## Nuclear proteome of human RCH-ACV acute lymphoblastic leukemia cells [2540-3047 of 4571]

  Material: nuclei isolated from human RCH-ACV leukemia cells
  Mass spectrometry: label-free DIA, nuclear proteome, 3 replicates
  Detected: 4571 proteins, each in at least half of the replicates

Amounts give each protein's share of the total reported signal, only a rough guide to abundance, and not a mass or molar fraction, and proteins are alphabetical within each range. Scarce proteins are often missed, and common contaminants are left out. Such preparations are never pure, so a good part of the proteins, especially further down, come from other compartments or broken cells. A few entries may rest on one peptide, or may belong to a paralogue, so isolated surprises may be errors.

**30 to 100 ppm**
  ABCC4 (ATP-binding cassette sub-family C member 4)
  ABCD1 (ATP-binding cassette sub-family D member 1)
  ABR (Active breakpoint cluster region-related protein)
  ACSL4 (Long-chain-fatty-acid--CoA ligase 4)
  ACTR8 (Actin-related protein 8)
  AMMECR1 (Nuclear protein AMMECR1)
  ANP32A (Acidic leucine-rich nuclear phosphoprotein 32 family member A)
  ANXA4 (Annexin A4)
  ARHGDIA (Rho GDP-dissociation inhibitor 1)
  ARMC8 (Armadillo repeat-containing protein 8)
  ASAP1 (Arf-GAP with SH3 domain, ANK repeat and PH domain-containing protein 1)
  ATL3 (Atlastin-3)
  ATP1B3 (Sodium/potassium-transporting ATPase subunit beta-3)
  ATR (Serine/threonine-protein kinase ATR)
  BCKDHA (2-oxoisovalerate dehydrogenase subunit alpha, mitochondrial)
  BCKDK (Branched-chain alpha-ketoacid dehydrogenase kinase)
  BCL7B (B-cell CLL/lymphoma 7 protein family member B)
  BMP2K (BMP-2-inducible protein kinase)
  BTAF1 (TATA-binding protein-associated factor 172)
  CACTIN (Splicing factor Cactin)
  CAP1 (Adenylyl cyclase-associated protein 1)
  CARS1 (Cysteine--tRNA ligase, cytoplasmic)
  CBX8 (Chromobox protein homolog 8)
  CCDC134 (Coiled-coil domain-containing protein 134)
  CCNL1 (Cyclin-L1)
  CDK6 (Cyclin-dependent kinase 6)
  CEBPB (CCAAT/enhancer-binding protein beta)
  CEP44 (Centrosomal protein of 44 kDa)
  CIC (Protein capicua homolog)
  COPS7B (COP9 signalosome complex subunit 7b)
  CRACD (Capping protein-inhibiting regulator of actin dynamics)
  CRYZ (Quinone oxidoreductase)
  CTDNEP1 (CTD nuclear envelope phosphatase 1)
  CUL4A (Cullin-4A)
  CXCR4 (C-X-C chemokine receptor type 4)
  CYBC1 (Cytochrome b-245 chaperone 1)
  DBNL (Drebrin-like protein)
  DCTN5 (Dynactin subunit 5)
  DHCR7 (7-dehydrocholesterol reductase)
  DHX35 (Probable ATP-dependent RNA helicase DHX35)
  DMAC2 (Distal membrane-arm assembly complex protein 2)
  DNAH10 (Dynein axonemal heavy chain 10)
  DNAH8 (Dynein axonemal heavy chain 8)
  DNAJC21 (DnaJ homolog subfamily C member 21)
  DROSHA (Ribonuclease 3)
  EAPP (E2F-associated phosphoprotein)
  EDC3 (Enhancer of mRNA-decapping protein 3)
  EGLN1 (Egl nine homolog 1)
  EIF2B1 (Translation initiation factor eIF2B subunit alpha)
  EIPR1 (EARP and GARP complex-interacting protein 1)
  EMC6 (ER membrane protein complex subunit 6)
  EMILIN1 (EMILIN-1)
  EMSY (BRCA2-interacting transcriptional repressor EMSY)
  ERAP1 (Endoplasmic reticulum aminopeptidase 1)
  FAM76A (Protein FAM76A)
  FBXW11 (F-box/WD repeat-containing protein 11)
  GOLGA2 (Golgin subfamily A member 2)
  GOLM2 (Protein GOLM2)
  GORAB (RAB6-interacting golgin)
  GTF2E1 (General transcription factor IIE subunit 1)
  GTPBP6 (Putative GTP-binding protein 6)
  HAUS5 (HAUS augmin-like complex subunit 5)
  HAUS6 (HAUS augmin-like complex subunit 6)
  HLA-DRA (HLA class II histocompatibility antigen, DR alpha chain)
  HMG20A (High mobility group protein 20A)
  INTS15 (Integrator complex subunit 15)
  ITSN1 (Intersectin-1)
  JUND (Transcription factor JunD)
  KANSL2 (KAT8 regulatory NSL complex subunit 2)
  KAT5 (Histone acetyltransferase KAT5)
  KCTD15 (BTB/POZ domain-containing protein KCTD15)
  KHDC4 (KH homology domain-containing protein 4)
  KIF18B (Kinesin-like protein KIF18B)
  KIF5A (Kinesin heavy chain isoform 5A)
  KMT2A (Histone-lysine N-methyltransferase 2A)
  LSG1 (Large subunit GTPase 1 homolog)
  LTN1 (E3 ubiquitin-protein ligase listerin)
  MARK2 (Serine/threonine-protein kinase MARK2)
  MCL1 (Induced myeloid leukemia cell differentiation protein Mcl-1)
  MED19 (Mediator of RNA polymerase II transcription subunit 19)
  MKI67 (Proliferation marker protein Ki-67)
  MRPL32 (Large ribosomal subunit protein bL32m)
  MRPS11 (Small ribosomal subunit protein uS11m)
  MRPS18A (Large ribosomal subunit protein mL66)
  MRPS25 (Small ribosomal subunit protein mS25)
  MRPS30 (Large ribosomal subunit protein mL65)
  MYL6B (Myosin light chain 6B)
  NAA20 (N-alpha-acetyltransferase 20)
  NACC1 (Nucleus accumbens-associated protein 1)
  NAV1 (Neuron navigator 1)
  NDUFA1 (NADH dehydrogenase [ubiquinone] 1 alpha subcomplex subunit 1)
  NEIL2 (Endonuclease 8-like 2)
  NFIX (Nuclear factor 1 X-type)
  NFXL1 (NF-X1-type zinc finger protein NFXL1)
  NLE1 (Notchless protein homolog 1)
  NLRX1 (NLR family member X1)
  NUMBL (Numb-like protein)
  OPA1 (Dynamin-like GTPase OPA1, mitochondrial)
  ORC3 (Origin recognition complex subunit 3)
  OSBP (Oxysterol-binding protein 1)
  PAIP1 (Polyadenylate-binding protein-interacting protein 1)
  PALS2 (Protein PALS2)
  PDCD7 (Programmed cell death protein 7)
  PDLIM2 (PDZ and LIM domain protein 2)
  PET100 (Protein PET100 homolog, mitochondrial)
  PEX14 (Peroxisomal membrane protein PEX14)
  PFDN5 (Prefoldin subunit 5)
  PGAM1 (Phosphoglycerate mutase 1)
  PHF10 (PHD finger protein 10)
  PHF12 (PHD finger protein 12)
  PIK3AP1 (Phosphoinositide 3-kinase adapter protein 1)
  PMF1 (Polyamine-modulated factor 1)
  PNP (Purine nucleoside phosphorylase)
  POP1 (Ribonucleases P/MRP protein subunit POP1)
  PPFIA1 (Liprin-alpha-1)
  PPM1G (Protein phosphatase 1G)
  PPP1R21 (Protein phosphatase 1 regulatory subunit 21)
  PPP2R5C (Serine/threonine-protein phosphatase 2A 56 kDa regulatory subunit gamma isoform)
  PRIM1 (DNA primase small subunit)
  PRR3 (Proline-rich protein 3)
  PSMD11 (26S proteasome non-ATPase regulatory subunit 11)
  PSMD4 (26S proteasome non-ATPase regulatory subunit 4)
  PSME1 (Proteasome activator complex subunit 1)
  PSME3 (Proteasome activator complex subunit 3)
  PURA (Transcriptional activator protein Pur-alpha)
  PYCR3 (Pyrroline-5-carboxylate reductase 3)
  RAB13 (Ras-related protein Rab-13)
  RAB1B (Ras-related protein Rab-1B)
  RADX (RPA-related protein RADX)
  RAI14 (Ankycorbin)
  RLIM (E3 ubiquitin-protein ligase RLIM)
  RNF168 (E3 ubiquitin-protein ligase RNF168)
  RPL38 (Large ribosomal subunit protein eL38)
  RPS27L (Ribosomal protein eS27-like)
  S100A10 (Protein S100-A10)
  SCAF1 (Splicing factor, arginine/serine-rich 19)
  SCAI (Protein SCAI)
  SCD5 (Stearoyl-CoA desaturase 5)
  SDAD1 (Protein SDA1 homolog)
  SDF2 (Stromal cell-derived factor 2)
  SH3PXD2B (SH3 and PX domain-containing protein 2B)
  SLAIN1 (SLAIN motif-containing protein 1)
  SLC25A17 (Peroxisomal membrane protein PMP34)
  SLC30A7 (Zinc transporter 7)
  SLC4A1AP (Kanadaptin)
  SLX9 (Ribosome biogenesis protein SLX9 homolog)
  SMG6 (Telomerase-binding protein EST1A)
  SNAP23 (Synaptosomal-associated protein 23)
  SOD1 (Superoxide dismutase [Cu-Zn])
  SP2 (Transcription factor Sp2)
  STK26 (Serine/threonine-protein kinase 26)
  STUB1 (E3 ubiquitin-protein ligase CHIP)
  STX5 (Syntaxin-5)
  STX7 (Syntaxin-7)
  STXBP3 (Syntaxin-binding protein 3)
  TACC1 (Transforming acidic coiled-coil-containing protein 1)
  TAF1 (Transcription initiation factor TFIID subunit 1)
  TFPT (TCF3 fusion partner)
  TLK1 (Serine/threonine-protein kinase tousled-like 1)
  TM9SF3 (Transmembrane 9 superfamily member 3)
  TMEM223 (Transmembrane protein 223)
  TMEM41B (Transmembrane protein 41B)
  TMTC3 (Protein O-mannosyl-transferase TMTC3)
  TNPO3 (Transportin-3)
  TOMM40L (Mitochondrial import receptor subunit TOM40B)
  TPP1 (Tripeptidyl-peptidase 1)
  TRAK2 (Trafficking kinesin-binding protein 2)
  TRAPPC3 (Trafficking protein particle complex subunit 3)
  UBE2L3 (Ubiquitin-conjugating enzyme E2 L3)
  UBXN7 (UBX domain-containing protein 7)
  UTP15 (U3 small nucleolar RNA-associated protein 15 homolog)
  UTRN (Utrophin)
  VAC14 (Protein VAC14 homolog)
  VAV1 (Proto-oncogene vav)
  VPS13C (Intermembrane lipid transfer protein VPS13C)
  VPS33A (Vacuolar protein sorting-associated protein 33A)
  VPS53 (Vacuolar protein sorting-associated protein 53 homolog)
  VRK2 (Serine/threonine-protein kinase VRK2)
  WARS2 (Tryptophan--tRNA ligase, mitochondrial)
  WDR11 (WD repeat-containing protein 11)
  XPO4 (Exportin-4)
  YAF2 (YY1-associated factor 2)
  YTHDC2 (3'-5' RNA helicase YTHDC2)
  ZFC3H1 (Zinc finger C3H1 domain-containing protein)
  ZFP64 (Zinc finger protein 64)
  ZNF131 (Zinc finger protein 131)
  ZNF143 (Zinc finger protein 143)
  ZNF280C (Zinc finger protein 280C)
  ZNF280D (Zinc finger protein 280D)
  ZNF444 (Zinc finger protein 444)
  ZNF629 (Zinc finger protein 629)
  ZNF639 (Zinc finger protein 639)

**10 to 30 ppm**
  ABRAXAS1 (BRCA1-A complex subunit Abraxas 1)
  ABT1 (Activator of basal transcription 1)
  ACBD5 (Acyl-CoA-binding domain-containing protein 5)
  ACTR5 (Actin-related protein 5)
  AHSA1 (Activator of 90 kDa heat shock protein ATPase homolog 1)
  ALG3 (Dol-P-Man:Man(5)GlcNAc(2)-PP-Dol alpha-1,3-mannosyltransferase)
  ALG8 (Dolichyl pyrophosphate Glc1Man9GlcNAc2 alpha-1,3-glucosyltransferase)
  AMOT (Angiomotin)
  AMOTL1 (Angiomotin-like protein 1)
  ANAPC16 (Anaphase-promoting complex subunit 16)
  ANKHD1 (Ankyrin repeat and KH domain-containing protein 1)
  ANKRD17 (Ankyrin repeat domain-containing protein 17)
  AP3B1 (AP-3 complex subunit beta-1)
  APTX (Aprataxin)
  ARHGAP9 (Rho GTPase-activating protein 9)
  ARID3A (AT-rich interactive domain-containing protein 3A)
  ARID5A (AT-rich interactive domain-containing protein 5A)
  ARMCX3 (Armadillo repeat-containing X-linked protein 3)
  ARRB1 (Beta-arrestin-1)
  ATP6V0A2 (V-type proton ATPase 116 kDa subunit a 2)
  ATP6V1G1 (V-type proton ATPase subunit G 1)
  ATXN10 (Ataxin-10)
  ATXN1L (Ataxin-1-like)
  AURKA (Aurora kinase A)
  B3GALT6 (Beta-1,3-galactosyltransferase 6)
  BBX (HMG box transcription factor BBX)
  BCAT1 (Branched-chain-amino-acid aminotransferase, cytosolic)
  BCCIP (BRCA2 and CDKN1A-interacting protein)
  BEND5 (BEN domain-containing protein 5)
  BET1L (BET1-like protein)
  BICRAL (BRD4-interacting chromatin-remodeling complex-associated protein-like)
  BLM (RecQ-like DNA helicase BLM)
  BLMH (Bleomycin hydrolase)
  BSDC1 (BSD domain-containing protein 1)
  CAAP1 (Caspase activity and apoptosis inhibitor 1)
  CARHSP1 (Calcium-regulated heat-stable protein 1)
  CCDC174 (Coiled-coil domain-containing protein 174)
  CCNT2 (Cyclin-T2)
  CD38 (ADP-ribosyl cyclase/cyclic ADP-ribose hydrolase 1)
  CDC7 (Cell division cycle 7-related protein kinase)
  CDCA2 (Cell division cycle-associated protein 2)
  CDCA7L (Cell division cycle-associated 7-like protein)
  CETN2 (Centrin-2)
  CETN3 (Centrin-3)
  CHD6 (Chromodomain-helicase-DNA-binding protein 6)
  CHMP1A (Charged multivesicular body protein 1a)
  CHMP2A (Charged multivesicular body protein 2a)
  CHMP2B (Charged multivesicular body protein 2b)
  CHMP6 (Charged multivesicular body protein 6)
  CLNS1A (Methylosome subunit pICln)
  CLPP (ATP-dependent Clp protease proteolytic subunit, mitochondrial)
  CLPTM1L (Lipid scramblase CLPTM1L)
  COIL (Coilin)
  COLGALT1 (Procollagen galactosyltransferase 1)
  COMMD5 (COMM domain-containing protein 5)
  COPS5 (COP9 signalosome complex subunit 5)
  COX18 (Cytochrome c oxidase assembly protein COX18, mitochondrial)
  CPNE7 (Copine-7)
  CPT1A (Carnitine O-palmitoyltransferase 1, liver isoform)
  CRKL (Crk-like protein)
  CRTAP (Cartilage-associated protein)
  CTNNA1 (Catenin alpha-1)
  CTSD (Cathepsin D)
  DBR1 (Lariat debranching enzyme)
  DCAF1 (DDB1- and CUL4-associated factor 1)
  DDX55 (ATP-dependent RNA helicase DDX55)
  DDX56 (Probable ATP-dependent RNA helicase DDX56)
  DEAF1 (Deformed epidermal autoregulatory factor 1 homolog)
  DECR2 (Peroxisomal 2,4-dienoyl-CoA reductase [(3E)-enoyl-CoA-producing])
  DHX29 (ATP-dependent RNA helicase DHX29)
  DHX34 (Probable ATP-dependent RNA helicase DHX34)
  DHX40 (Probable ATP-dependent RNA helicase DHX40)
  DLG1 (Disks large homolog 1)
  DSCC1 (Sister chromatid cohesion protein DCC1)
  DYNC1LI2 (Cytoplasmic dynein 1 light intermediate chain 2)
  EIF2B5 (Translation initiation factor eIF2B subunit epsilon)
  EIF4E2 (Eukaryotic translation initiation factor 4E type 2)
  EML3 (Echinoderm microtubule-associated protein-like 3)
  ENGASE (Cytosolic endo-beta-N-acetylglucosaminidase)
  EP400P1 (Putative EP400-like protein)
  EPC2 (Enhancer of polycomb homolog 2)
  EPHA3 (Ephrin type-A receptor 3)
  EPS8 (Epidermal growth factor receptor kinase substrate 8)
  ERC1 (ELKS/Rab6-interacting/CAST family member 1)
  EXOC5 (Exocyst complex component 5)
  FAM107B (Protein FAM107B)
  FASTKD3 (FAST kinase domain-containing protein 3, mitochondrial)
  FKBP5 (Peptidyl-prolyl cis-trans isomerase FKBP5)
  FLOT1 (Flotillin-1)
  FUT4 (Alpha-(1,3)-fucosyltransferase 4)
  GABARAPL2 (Gamma-aminobutyric acid receptor-associated protein-like 2)
  GATA6 (Transcription factor GATA-6)
  GDAP1 (Ganglioside-induced differentiation-associated protein 1)
  GLRX5 (Glutaredoxin-related protein 5, mitochondrial)
  GNA11 (Guanine nucleotide-binding protein subunit alpha-11)
  GOLM1 (Golgi membrane protein 1)
  GOSR1 (Golgi SNAP receptor complex member 1)
  GPAA1 (GPI-anchor transamidase component GPAA1)
  GPATCH1 (G patch domain-containing protein 1)
  GPD2 (Glycerol-3-phosphate dehydrogenase, mitochondrial)
  GRB2 (Growth factor receptor-bound protein 2)
  GSE1 (Genetic suppressor element 1)
  GSTK1 (Glutathione S-transferase kappa 1)
  GTF2E2 (Transcription initiation factor IIE subunit beta)
  GTF2H1 (General transcription factor IIH subunit 1)
  GTF2H3 (General transcription factor IIH subunit 3)
  HAUS1 (HAUS augmin-like complex subunit 1)
  HAUS7 (HAUS augmin-like complex subunit 7)
  HAUS8 (HAUS augmin-like complex subunit 8)
  HCCS (Holocytochrome c-type synthase)
  HEXIM1 (Protein HEXIM1)
  HMMR (Hyaluronan mediated motility receptor)
  HOOK3 (Protein Hook homolog 3)
  IMP3 (U3 small nucleolar ribonucleoprotein protein IMP3)
  INO80 (Chromatin-remodeling ATPase INO80)
  INO80C (INO80 complex subunit C)
  ITCH (E3 ubiquitin-protein ligase Itchy homolog)
  ITGB1 (Integrin beta-1)
  JARID2 (Protein Jumonji)
  KAT14 (Cysteine-rich protein 2-binding protein)
  KAT2A (Histone acetyltransferase KAT2A)
  KAT6A (Histone acetyltransferase KAT6A)
  KCNAB2 (Voltage-gated potassium channel subunit beta-2)
  KCTD10 (BTB/POZ domain-containing adapter for CUL3-mediated RhoA degradation protein 3)
  KCTD18 (BTB/POZ domain-containing protein KCTD18)
  KDM4B (Lysine-specific demethylase 4B)
  KDM5B (Lysine-specific demethylase 5B)
  KIAA2013 (Uncharacterized protein KIAA2013)
  KIDINS220 (Kinase D-interacting substrate of 220 kDa)
  KIF11 (Kinesin-like protein KIF11)
  KMT2E (Inactive histone-lysine N-methyltransferase 2E)
  LAPTM5 (Lysosomal-associated transmembrane protein 5)
  LDLRAP1 (Low density lipoprotein receptor adapter protein 1)
  LMBRD1 (Lysosomal cobalamin transport escort protein LMBD1)
  LONP2 (Lon protease homolog 2, peroxisomal)
  LRCH4 (Leucine-rich repeat and calponin homology domain-containing protein 4)
  LRRFIP1 (Leucine-rich repeat flightless-interacting protein 1)
  LSM1 (U6 snRNA-associated Sm-like protein LSm1)
  LTA4H (Leukotriene A-4 hydrolase)
  MAIP1 (m-AAA protease-interacting protein 1, mitochondrial)
  MAN1A2 (Mannosyl-oligosaccharide 1,2-alpha-mannosidase IB)
  MAN2A1 (Alpha-mannosidase 2)
  MAP2K3 (Dual specificity mitogen-activated protein kinase kinase 3)
  MAP3K1 (Mitogen-activated protein kinase kinase kinase 1)
  MAU2 (MAU2 chromatid cohesion factor homolog)
  MCAM (Cell surface glycoprotein MUC18)
  MDH1 (Malate dehydrogenase, cytoplasmic)
  MED13 (Mediator of RNA polymerase II transcription subunit 13)
  MEMO1 (Protein MEMO1)
  MGAT2 (Alpha-1,6-mannosyl-glycoprotein 2-beta-N-acetylglucosaminyltransferase)
  MICU2 (Calcium uptake protein 2, mitochondrial)
  MIF (Macrophage migration inhibitory factor)
  MLH1 (DNA mismatch repair protein Mlh1)
  MMS22L (Protein MMS22-like)
  MNT (Max-binding protein MNT)
  MON1B (Vacuolar fusion protein MON1 homolog B)
  MRM2 (rRNA methyltransferase 2, mitochondrial)
  MRPL18 (Large ribosomal subunit protein uL18m)
  MRPL20 (Large ribosomal subunit protein bL20m)
  MRPL4 (Large ribosomal subunit protein uL4m)
  MRPL53 (Large ribosomal subunit protein mL53)
  MRPS12 (Small ribosomal subunit protein uS12m)
  MRPS2 (Small ribosomal subunit protein uS2m)
  MRPS33 (Small ribosomal subunit protein mS33)
  MSL3 (MSL complex subunit 3)
  MT-ATP6 (ATP synthase F(0) complex subunit a)
  MT-ND2 (NADH-ubiquinone oxidoreductase chain 2)
  MTFR1L (Mitochondrial fission regulator 1-like)
  MTOR (Serine/threonine-protein kinase mTOR)
  MYCBP2 (E3 ubiquitin-protein ligase MYCBP2)
  NASP (Nuclear autoantigenic sperm protein)
  NBAS (NBAS subunit of NRZ tethering complex)
  NCSTN (Nicastrin)
  NFS1 (Cysteine desulfurase)
  NHP2 (H/ACA ribonucleoprotein complex subunit 2)
  NOB1 (RNA-binding protein NOB1)
  NOL9 (Polynucleotide 5'-hydroxyl-kinase NOL9)
  NRDE2 (Nuclear exosome regulator NRDE2)
  NSD1 (Histone-lysine N-methyltransferase, H3 lysine-36 specific)
  NT5DC2 (5'-nucleotidase domain-containing protein 2)
  OARD1 (ADP-ribose glycohydrolase OARD1)
  OAS3 (2'-5'-oligoadenylate synthase 3)
  OBI1 (ORC ubiquitin ligase 1)
  OSBPL8 (Oxysterol-binding protein-related protein 8)
  OTUD4 (OTU domain-containing protein 4)
  OXSM (3-oxoacyl-[acyl-carrier-protein] synthase, mitochondrial)
  OXSR1 (Serine/threonine-protein kinase OSR1)
  PAN2 (PAN2-PAN3 deadenylation complex catalytic subunit PAN2)
  PCM1 (Pericentriolar material 1 protein)
  PDCD5 (Programmed cell death protein 5)
  PDK1 ([Pyruvate dehydrogenase (acetyl-transferring)] kinase isozyme 1, mitochondrial)
  PFKP (ATP-dependent 6-phosphofructokinase, platelet type)
  PHF20L1 (PHD finger protein 20-like protein 1)
  PHF21A (PHD finger protein 21A)
  PIGS (GPI-anchor transamidase component PIGS)
  PIGU (GPI-anchor transamidase component PIGU)
  PIK3R4 (Phosphoinositide 3-kinase regulatory subunit 4)
  PLPBP (Pyridoxal phosphate homeostasis protein)
  PML (Protein PML)
  POLD1 (DNA polymerase delta catalytic subunit)
  PPIP5K2 (Inositol hexakisphosphate and diphosphoinositol-pentakisphosphate kinase 2)
  PPP1R12C (Protein phosphatase 1 regulatory subunit 12C)
  PPP1R9B (Neurabin-2)
  PPP2R5E (Serine/threonine-protein phosphatase 2A 56 kDa regulatory subunit epsilon isoform)
  PPP4R3A (Serine/threonine-protein phosphatase 4 regulatory subunit 3A)
  PRC1 (Protein regulator of cytokinesis 1)
  PRRC2B (Protein PRRC2B)
  PSMA3 (Proteasome subunit alpha type-3)
  PSMB1 (Proteasome subunit beta type-1)
  PSMB3 (Proteasome subunit beta type-3)
  PSMC2 (26S proteasome regulatory subunit 7)
  PSMC4 (26S proteasome regulatory subunit 6B)
  PSMD6 (26S proteasome non-ATPase regulatory subunit 6)
  PSMD7 (26S proteasome non-ATPase regulatory subunit 7)
  PTGES2 (Prostaglandin E synthase 2)
  PTPN12 (Tyrosine-protein phosphatase non-receptor type 12)
  PWWP2A (PWWP domain-containing protein 2A)
  PXDN (Peroxidasin homolog)
  RAB18 (Ras-related protein Rab-18)
  RAD23A (UV excision repair protein RAD23 homolog A)
  RANBP9 (Ran-binding protein 9)
  RAP2B (Ras-related protein Rap-2b)
  RASA3 (Ras GTPase-activating protein 3)
  RASAL1 (RasGAP-activating-like protein 1)
  RBM19 (Probable RNA-binding protein 19)
  RBM38 (RNA-binding protein 38)
  RCC1L (RCC1-like G exchanging factor-like protein)
  RECQL5 (ATP-dependent DNA helicase Q5)
  RLF (Zinc finger protein Rlf)
  RNASEL (2-5A-dependent ribonuclease)
  RNF213 (E3 ubiquitin-protein ligase RNF213)
  RO60 (RNA-binding protein RO60)
  RPL14 (Large ribosomal subunit protein eL14)
  RPL23 (Large ribosomal subunit protein uL14)
  RRP12 (RRP12-like protein)
  RSBN1 (Lysine-specific demethylase 9)
  RSBN1L (Lysine-specific demethylase RSBN1L)
  SAP30 (Histone deacetylase complex subunit SAP30)
  SARS1 (Serine--tRNA ligase, cytoplasmic)
  SCD (Stearoyl-CoA desaturase)
  SCP2 (Sterol carrier protein 2)
  SDHA (Succinate dehydrogenase [ubiquinone] flavoprotein subunit, mitochondrial)
  SETMAR (Histone-lysine N-methyltransferase SETMAR)
  SH3BP1 (SH3 domain-binding protein 1)
  SLBP (Histone RNA hairpin-binding protein)
  SLC25A15 (Mitochondrial ornithine transporter 1)
  SLC25A19 (Mitochondrial thiamine pyrophosphate carrier)
  SLC2A1 (Solute carrier family 2, facilitated glucose transporter member 1)
  SLC7A5 (Large neutral amino acids transporter small subunit 1)
  SLC9A3R2
  SMARCA1 (SWI/SNF-related matrix-associated actin-dependent regulator of chromatin subfamily A member 1)
  SNF8 (Vacuolar-sorting protein SNF8)
  SNRPB (Small nuclear ribonucleoprotein-associated proteins B and B')
  SNUPN (Snurportin-1)
  SNX2 (Sorting nexin-2)
  SOAT1 (Sterol O-acyltransferase 1)
  SPC25 (Kinetochore protein Spc25)
  SPTY2D1 (Protein SPT2 homolog)
  SPZ1 (Spermatogenic leucine zipper protein 1)
  SSBP2 (Single-stranded DNA-binding protein 2)
  STK24 (Serine/threonine-protein kinase 24)
  STX4 (Syntaxin-4)
  SUMO3 (Small ubiquitin-related modifier 3)
  SUPT20H (Transcription factor SPT20 homolog)
  SYNPO (Synaptopodin)
  TAF8 (Transcription initiation factor TFIID subunit 8)
  TAOK2 (Serine/threonine-protein kinase TAO2)
  TAOK3 (Serine/threonine-protein kinase TAO3)
  TARS1 (Threonine--tRNA ligase 1, cytoplasmic)
  TASOR2 (Protein TASOR 2)
  TBC1D5 (TBC1 domain family member 5)
  TCAF1 (TRPM8 channel-associated factor 1)
  THEM6 (Protein THEM6)
  TICRR (Treslin)
  TIMM44 (Mitochondrial import inner membrane translocase subunit TIM44)
  TMED5 (Transmembrane emp24 domain-containing protein 5)
  TMEM131L (Transmembrane protein 131-like)
  TMEM245 (Transmembrane protein 245)
  TMEM30A (Cell cycle control protein 50A)
  TMEM70 (Transmembrane protein 70, mitochondrial)
  TMEM97 (Sigma intracellular receptor 2)
  TNPO2 (Transportin-2)
  TRIM11 (E3 ubiquitin-protein ligase TRIM11)
  TRIP4 (Activating signal cointegrator 1)
  TRIP6 (Thyroid receptor-interacting protein 6)
  TRMT61A (tRNA (adenine(58)-N(1))-methyltransferase catalytic subunit TRMT61A)
  TSR3 (18S rRNA aminocarboxypropyltransferase)
  TTN (Titin)
  TUBGCP4 (Gamma-tubulin complex component 4)
  UBE2J1 (Ubiquitin-conjugating enzyme E2 J1)
  UBR5 (E3 ubiquitin-protein ligase UBR5)
  USO1 (General vesicular transport factor p115)
  UTP20 (Small subunit processome component 20 homolog)
  UXT (Protein UXT)
  VAT1 (Synaptic vesicle membrane protein VAT-1 homolog)
  VPS36 (Vacuolar protein-sorting-associated protein 36)
  VPS37B (Vacuolar protein sorting-associated protein 37B)
  VPS51 (Vacuolar protein sorting-associated protein 51 homolog)
  VPS52 (Vacuolar protein sorting-associated protein 52 homolog)
  VTI1B (Vesicle transport through interaction with t-SNAREs homolog 1B)
  WBP4 (WW domain-binding protein 4)
  WDR36 (WD repeat-containing protein 36)
  WDR59 (GATOR2 complex protein WDR59)
  WDR75 (WD repeat-containing protein 75)
  WFS1 (Wolframin)
  ZBTB39 (Zinc finger and BTB domain-containing protein 39)
  ZBTB7A (Zinc finger and BTB domain-containing protein 7A)
  ZC3H10 (Zinc finger CCCH domain-containing protein 10)
  ZC3H8 (Zinc finger CCCH domain-containing protein 8)
  ZDHHC17 (Palmitoyltransferase ZDHHC17)
  ZDHHC5 (Palmitoyltransferase ZDHHC5)
  ZNF3 (Zinc finger protein 3)
  ZNF385A (Zinc finger protein 385A)
  ZNF654 (Zinc finger protein 654)
  ZNF787 (Zinc finger protein 787)
  ZNHIT1 (Zinc finger HIT domain-containing protein 1)